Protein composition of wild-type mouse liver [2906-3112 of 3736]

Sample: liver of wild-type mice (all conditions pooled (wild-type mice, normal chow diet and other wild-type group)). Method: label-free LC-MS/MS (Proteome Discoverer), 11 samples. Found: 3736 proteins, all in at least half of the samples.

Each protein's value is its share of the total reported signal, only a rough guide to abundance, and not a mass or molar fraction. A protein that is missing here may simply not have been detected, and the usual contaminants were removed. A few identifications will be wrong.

2906. Prpf3 U4/U6 small nuclear ribonucleoprotein Prp3 — 2.8 ppm
2907. Wdr81 WD repeat-containing protein 81 — 2.8 ppm
2908. Cog7 Conserved oligomeric Golgi complex subunit 7 — 2.8 ppm
2909. Atg2a Autophagy-related protein 2 homolog A — 2.8 ppm
2910. Ttc13 Tetratricopeptide repeat domain 13 — 2.8 ppm
2911. Vps16 Vacuolar protein sorting-associated protein 16 homolog — 2.8 ppm
2912. Sorbs3 Vinexin — 2.8 ppm
2913. Slc6a13 Sodium- and chloride-dependent GABA transporter 2 — 2.8 ppm
2914. Pik3r4 Phosphoinositide 3-kinase regulatory subunit 4 — 2.8 ppm
2915. Supt16 SPT16, facilitates chromatin-remodeling subunit — 2.8 ppm
2916. Mrpl53 Large ribosomal subunit protein mL53 — 2.8 ppm
2917. Amdhd2 N-acetylglucosamine-6-phosphate deacetylase — 2.7 ppm
2918. Ctdsp1 CTD (Carboxy-terminal domain, RNA polymerase II, polypeptide A) small phosphatase 1 — 2.7 ppm
2919. Etfrf1 Electron transfer flavoprotein regulatory factor 1 — 2.7 ppm
2920. Wasf2 Actin-binding protein WASF2 — 2.7 ppm
2921. Ears2 Nondiscriminating glutamyl-tRNA synthetase EARS2, mitochondrial — 2.7 ppm, seen in 10 of 11
2922. Plcb3 1-phosphatidylinositol 4,5-bisphosphate phosphodiesterase — 2.7 ppm, seen in 10 of 11
2923. Dop1b Protein DOP1B — 2.7 ppm
2924. Gapvd1 GTPase-activating protein and VPS9 domain-containing protein 1 — 2.7 ppm
2925. Hpcal1 Hippocalcin-like protein 1 — 2.7 ppm
2926. Ccny Cyclin-Y — 2.7 ppm, seen in 7 of 11
2927. Top2b DNA topoisomerase 2-beta — 2.7 ppm
2928. Rcn1 Reticulocalbin-1 — 2.7 ppm, seen in 10 of 11
2929. Farp2 FERM, ARHGEF and pleckstrin domain-containing protein 2 — 2.7 ppm
2930. Cbx1 Chromobox protein homolog 1 — 2.7 ppm
2931. Dync1li2 Cytoplasmic dynein 1 light intermediate chain 2 — 2.7 ppm, seen in 10 of 11
2932. Trappc11 Trafficking protein particle complex subunit 11 — 2.7 ppm, seen in 10 of 11
2933. Wrnip1 ATPase WRNIP1 — 2.7 ppm, seen in 10 of 11
2934. Acot3 Acyl-CoA thioesterase 3 — 2.7 ppm, seen in 10 of 11
2935. Ikbkg NF-kappa-B essential modulator — 2.7 ppm
2936. Prpsap2 Prpsap2 protein — 2.7 ppm, seen in 10 of 11
2937. Sun2 SUN domain-containing protein 2 — 2.7 ppm, seen in 10 of 11
2938. Evi5 Ecotropic viral integration site 5 protein — 2.7 ppm
2939. Ciao2b Cytosolic iron-sulfur assembly component 2B — 2.7 ppm
2940. Cars2 Probable cysteine--tRNA ligase, mitochondrial — 2.7 ppm, seen in 10 of 11
2941. Anp32e Acidic leucine-rich nuclear phosphoprotein 32 family member E — 2.7 ppm, seen in 10 of 11
2942. Wdr13 WD repeat-containing protein 13 — 2.6 ppm, seen in 10 of 11
2943. Nherf2 Na(+)/H(+) exchange regulatory cofactor NHE-RF2 — 2.6 ppm
2944. Prkaa1 Non-specific serine/threonine protein kinase — 2.6 ppm, seen in 10 of 11
2945. Tubb4a Tubulin beta-4A chain — 2.6 ppm, seen in 6 of 11
2946. Xpot Exportin-T — 2.6 ppm
2947. Lgalsl Galectin-related protein — 2.6 ppm
2948. Tm9sf2 Transmembrane 9 superfamily member — 2.6 ppm
2949. Dek Protein DEK — 2.6 ppm
2950. Miga2 Mitoguardin 2 — 2.6 ppm, seen in 10 of 11
2951. Nudt8 Mitochondrial coenzyme A diphosphatase NUDT8 — 2.6 ppm
2952. Ankrd28 Serine/threonine-protein phosphatase 6 regulatory ankyrin repeat subunit A — 2.6 ppm
2953. Atxn2l Ataxin-2-like protein — 2.6 ppm
2954. Fn3k Fructosamine-3-kinase — 2.6 ppm
2955. Tmprss6 Transmembrane protease serine 6 — 2.6 ppm
2956. Fmr1 Fragile X mental retardation syndrome 1 homolog — 2.6 ppm
2957. Nudt9 ADP-ribose pyrophosphatase, mitochondrial — 2.6 ppm, seen in 10 of 11
2958. Upf2 Regulator of nonsense transcripts 2 — 2.6 ppm
2959. Arl3 Uncharacterized protein — 2.6 ppm, seen in 10 of 11
2960. Cemip2 Cell surface hyaluronidase — 2.6 ppm
2961. Prpf31 U4/U6 small nuclear ribonucleoprotein Prp31 — 2.5 ppm
2962. Stx7 t-SNARE coiled-coil homology domain-containing protein — 2.5 ppm, seen in 10 of 11
2963. Tbc1d9b TBC1 domain family member 9B — 2.5 ppm, seen in 10 of 11
2964. Cnp 2',3'-cyclic-nucleotide 3'-phosphodiesterase — 2.5 ppm
2965. Vcpip1 Deubiquitinating protein VCPIP1 — 2.5 ppm
2966. Nek7 Serine/threonine-protein kinase Nek7 — 2.5 ppm, seen in 9 of 11
2967. Mpi Mannose-6-phosphate isomerase — 2.5 ppm
2968. Clec4g C-type lectin domain family 4 member G — 2.5 ppm, seen in 7 of 11
2969. Atp8b1 Phospholipid-transporting ATPase IC — 2.5 ppm
2970. Armc10 Armadillo repeat-containing protein 10 — 2.5 ppm, seen in 10 of 11
2971. Itga8 Integrin alpha-8 — 2.5 ppm
2972. Vamp7 Vesicle-associated membrane protein 7 — 2.5 ppm
2973. Mrpl27 Large ribosomal subunit protein bL27m — 2.5 ppm
2974. Nop16 Nucleolar protein 16 — 2.5 ppm
2975. Tmem109 Transmembrane protein 109 — 2.5 ppm
2976. Actbl2 Beta-actin-like protein 2 — 2.5 ppm, seen in 10 of 11
2977. Ncbp1 Nuclear cap-binding protein subunit 1 — 2.5 ppm, seen in 10 of 11
2978. Gopc Golgi-associated PDZ and coiled-coil motif-containing protein — 2.5 ppm, seen in 10 of 11
2979. Babam2 BRISC and BRCA1-A complex member 2 — 2.5 ppm
2980. Chmp5 Charged multivesicular body protein 5 — 2.5 ppm
2981. Septin4 Septin-4 — 2.5 ppm
2982. Cox16 Cytochrome c oxidase assembly protein COX16 homolog, mitochondrial — 2.5 ppm
2983. Map1lc3b Microtubule-associated protein 1 light chain 3 beta — 2.5 ppm
2984. Hgsnat Heparan-alpha-glucosaminide N-acetyltransferase — 2.5 ppm
2985. Pfdn1 Prefoldin subunit 1 — 2.4 ppm
2986. Dmac1 Distal membrane-arm assembly complex protein 1 — 2.4 ppm
2987. Lsm6 U6 snRNA-associated Sm-like protein LSm6 — 2.4 ppm, seen in 10 of 11
2988. Csnk1a1 Protein kinase domain-containing protein — 2.4 ppm, seen in 10 of 11
2989. Plpp3 Phospholipid phosphatase 3 — 2.4 ppm
2990. Exosc6 Exosome complex component MTR3 — 2.4 ppm
2991. Bnip1 Vesicle transport protein SEC20 — 2.4 ppm
2992. Dennd5b DENN domain-containing protein 5B — 2.4 ppm
2993. Zc3hav1 Zinc finger CCCH-type antiviral protein 1 — 2.4 ppm, seen in 9 of 11
2994. Coq4 Ubiquinone biosynthesis protein COQ4 homolog, mitochondrial — 2.4 ppm
2995. Apol9a Apol9a protein — 2.4 ppm
2996. Thoc2 THO complex subunit 2 — 2.4 ppm
2997. Ppm1k Protein phosphatase Mn(2+)-dependent 1K — 2.4 ppm
2998. Tut7 Terminal uridylyltransferase 7 — 2.4 ppm
2999. Ank3 270-kDa ankyrinG — 2.4 ppm
3000. Nmrk1 Nicotinamide riboside kinase 1 — 2.4 ppm
3001. Rdh14 Retinol dehydrogenase 14 (All-trans and 9-cis) — 2.4 ppm, seen in 9 of 11
3002. Nasp Nuclear autoantigenic sperm protein — 2.4 ppm, seen in 10 of 11
3003. Wdr11 WD repeat-containing protein 11 — 2.4 ppm
3004. Sdr39u1 Epimerase family protein SDR39U1 — 2.4 ppm, seen in 10 of 11
3005. Pafah1b3 Platelet-activating factor acetylhydrolase IB subunit alpha1 — 2.3 ppm
3006. Strn Striatin — 2.3 ppm
3007. Cox20 Cytochrome c oxidase assembly protein COX20, mitochondrial — 2.3 ppm
3008. Timm10 Mitochondrial import inner membrane translocase subunit Tim10 — 2.3 ppm, seen in 10 of 11
3009. Bcap29 Uncharacterized protein — 2.3 ppm, seen in 10 of 11
3010. Casp6 Uncharacterized protein — 2.3 ppm, seen in 9 of 11
3011. Rars2 Probable arginine--tRNA ligase, mitochondrial — 2.3 ppm, seen in 9 of 11
3012. Synj1 Synaptojanin-1 — 2.3 ppm
3013. Nadsyn1 Glutamine-dependent NAD(+) synthetase — 2.3 ppm, seen in 9 of 11
3014. Rabif Guanine nucleotide exchange factor MSS4 — 2.3 ppm
3015. Gde1 Glycerophosphodiester phosphodiesterase 1 — 2.3 ppm
3016. Trim14 Uncharacterized protein — 2.3 ppm
3017. Chmp1b1 Charged multivesicular body protein 1B1 — 2.3 ppm, seen in 10 of 11
3018. Mif4gd MIF4G domain-containing protein — 2.3 ppm, seen in 10 of 11
3019. Ago1 Eif2c1 protein — 2.3 ppm
3020. B4galnt1 Beta-1,4 N-acetylgalactosaminyltransferase — 2.3 ppm
3021. Mrpl4 Large ribosomal subunit protein uL4m — 2.3 ppm
3022. Aqr RNA helicase aquarius — 2.3 ppm
3023. Eml2 Echinoderm microtubule-associated protein-like 2 — 2.3 ppm, seen in 10 of 11
3024. Smap1 Stromal membrane-associated protein 1 — 2.3 ppm
3025. Sgpp1 Sphingosine-1-phosphate phosphatase 1 — 2.3 ppm, seen in 10 of 11
3026. Uck1 Uridine-cytidine kinase 1 — 2.3 ppm
3027. Fmo4 Dimethylaniline monooxygenase [N-oxide-forming] 4 — 2.3 ppm
3028. Serhl Serine hydrolase-like — 2.3 ppm
3029. Kpna3 Importin subunit alpha-4 — 2.3 ppm, seen in 10 of 11
3030. Isca2 Iron-sulfur cluster assembly 2 homolog, mitochondrial — 2.2 ppm, seen in 9 of 11
3031. Mapkapk2 MK2 long isoform — 2.2 ppm, seen in 10 of 11
3032. Elac2 Zinc phosphodiesterase ELAC protein 2 — 2.2 ppm
3033. Slc25a46 Mitochondrial outer membrane protein SLC25A46 — 2.2 ppm
3034. Dock1 Dedicator of cytokinesis protein 1 — 2.2 ppm
3035. Ptpn23 Tyrosine-protein phosphatase non-receptor type 23 — 2.2 ppm
3036. Slc27a4 Long-chain fatty acid transport protein 4 — 2.2 ppm
3037. Fnta Uncharacterized protein — 2.2 ppm
3038. Dmd Dystrophin — 2.2 ppm
3039. Snap29 Synaptosomal-associated protein 29 — 2.2 ppm
3040. Smpd2 Endo/exonuclease/phosphatase domain-containing protein — 2.2 ppm
3041. Rab3gap1 Rab3 GTPase-activating protein catalytic subunit — 2.2 ppm, seen in 10 of 11
3042. Pisd Phosphatidylserine decarboxylase proenzyme, mitochondrial — 2.2 ppm
3043. Ifih1 Melanoma differentiation-associated protein 5 — 2.2 ppm, seen in 9 of 11
3044. Gabarap Gamma-aminobutyric acid receptor-associated protein — 2.2 ppm
3045. Ciao2a Cytosolic iron-sulfur assembly component 2A — 2.2 ppm, seen in 10 of 11
3046. Stx18 Syntaxin-18 — 2.2 ppm, seen in 10 of 11
3047. Naa25 N-alpha-acetyltransferase 25, NatB auxiliary subunit — 2.2 ppm, seen in 10 of 11
3048. Bud31 Protein BUD31 homolog — 2.2 ppm, seen in 10 of 11
3049. Myorg Myogenesis-regulating glycosidase — 2.2 ppm
3050. Scd1 Acyl-CoA desaturase 1 — 2.2 ppm, seen in 10 of 11
3051. Cd38 Uncharacterized protein — 2.2 ppm, seen in 10 of 11
3052. Sumf2 Inactive C-alpha-formylglycine-generating enzyme 2 — 2.2 ppm
3053. Lsm12 Protein LSM12 — 2.2 ppm, seen in 8 of 11
3054. Mrps16 Small ribosomal subunit protein bS16m — 2.2 ppm
3055. Eif2b1 Translation initiation factor eIF2B subunit alpha — 2.1 ppm
3056. Nectin2 Uncharacterized protein — 2.1 ppm, seen in 8 of 11
3057. Gnl1 Guanine nucleotide-binding protein-like 1 — 2.1 ppm
3058. Ube4b Ubiquitin conjugation factor E4 B — 2.1 ppm, seen in 10 of 11
3059. Adgrl2 Adhesion G protein-coupled receptor L2 — 2.1 ppm, seen in 10 of 11
3060. Thyn1 Thymocyte nuclear protein 1 — 2.1 ppm
3061. Cideb Lipid transferase CIDEB — 2.1 ppm
3062. Ighg3 IgG3 — 2.1 ppm, seen in 9 of 11
3063. Eno2 Gamma-enolase — 2.1 ppm, seen in 9 of 11
3064. Tor1b Torsin-1B — 2.1 ppm
3065. Ubqln2 Ubiquilin-2 — 2.1 ppm, seen in 10 of 11
3066. Siglec1 Sialoadhesin — 2.1 ppm
3067. Gosr1 Golgi SNAP receptor complex member 1 — 2.1 ppm
3068. Myof Myoferlin — 2.1 ppm
3069. Rapgef4 MKIAA4040 protein — 2.1 ppm, seen in 10 of 11
3070. Itgav Integrin alpha-V — 2.1 ppm
3071. Syvn1 E3 ubiquitin-protein ligase synoviolin — 2.1 ppm
3072. Usp4 Ubiquitin carboxyl-terminal hydrolase — 2.1 ppm
3073. Colec12 Collectin-12 — 2.1 ppm
3074. Dnajc25 DnaJ homolog subfamily C member 25 — 2.1 ppm, seen in 10 of 11
3075. Cryzl1 Quinone oxidoreductase-like protein 1 — 2.1 ppm
3076. Itprid2 Protein ITPRID2 — 2.1 ppm
3077. Golga5 Golgin subfamily A member 5 — 2 ppm, seen in 10 of 11
3078. Mical3 [F-actin]-monooxygenase MICAL3 — 2 ppm, seen in 7 of 11
3079. Mrpl57 Large ribosomal subunit protein mL63 — 2 ppm
3080. Ndufa11 NADH dehydrogenase [ubiquinone] 1 alpha subcomplex subunit 11 — 2 ppm
3081. Bloc1s4 Biogenesis of lysosome-related organelles complex 1 subunit 4 — 2 ppm, seen in 10 of 11
3082. Nmnat3 Nicotinamide/nicotinic acid mononucleotide adenylyltransferase 3 — 2 ppm
3083. Exoc3 Exocyst complex component 3 — 2 ppm, seen in 10 of 11
3084. Zhx3 Zinc fingers and homeoboxes 3 — 2 ppm
3085. Top3b DNA topoisomerase — 2 ppm, seen in 8 of 11
3086. Cstf3 Cleavage stimulation factor subunit 3 — 2 ppm, seen in 9 of 11
3087. Phldb2 Pleckstrin homology-like domain family B member 2 — 2 ppm
3088. Ptp4a1 Protein tyrosine phosphatase type IVA 1 — 2 ppm
3089. Atp6v1f V-type proton ATPase subunit F — 2 ppm, seen in 10 of 11
3090. Washc1 WASH complex subunit 1 — 2 ppm, seen in 10 of 11
3091. Shtn1 Shootin-1 — 2 ppm
3092. Stard4 StAR-related lipid transfer protein 4 — 2 ppm, seen in 10 of 11
3093. Mrps21 Mitochondrial ribosomal protein S21 — 2 ppm, seen in 8 of 11
3094. Mcam Cell surface glycoprotein MUC18 — 2 ppm
3095. Ppp1r12a Protein phosphatase 1 regulatory subunit 12A — 2 ppm, seen in 10 of 11
3096. Fermt3 PH domain-containing protein — 2 ppm, seen in 8 of 11
3097. Daam1 MKIAA0666 protein — 2 ppm, seen in 10 of 11
3098. Tstd1 Thiosulfate sulfurtransferase (rhodanese)-like domain-containing 1 — 2 ppm
3099. Isg15 G1p2 protein — 2 ppm
3100. Rac2 Ras-related C3 botulinum toxin substrate 2 — 2 ppm
3101. Stk24 Serine/threonine-protein kinase 24 — 2 ppm, seen in 9 of 11
3102. Pde12 2',5'-phosphodiesterase 12 — 2 ppm
3103. Nars2 AA_TRNA_LIGASE_II domain-containing protein — 2 ppm, seen in 10 of 11
3104. Commd10 COMM domain-containing protein 10 — 2 ppm
3105. Dtd1 D-aminoacyl-tRNA deacylase 1 — 2 ppm, seen in 9 of 11
3106. Zfand6 AN1-type zinc finger protein 6 — 1.9 ppm, seen in 10 of 11
3107. Vwf von Willebrand factor — 1.9 ppm
3108. Baiap2 Brain-specific angiogenesis inhibitor 1-associated protein 2 — 1.9 ppm
3109. Ilkap Integrin-linked kinase-associated serine/threonine phosphatase 2C — 1.9 ppm, seen in 7 of 11
3110. Arl6ip1 ADP-ribosylation factor-like 6 interacting protein 1 — 1.9 ppm, seen in 9 of 11
3111. Kpna2 Importin subunit alpha — 1.9 ppm
3112. Hnrnph3 Heterogeneous nuclear ribonucleoprotein H3 — 1.9 ppm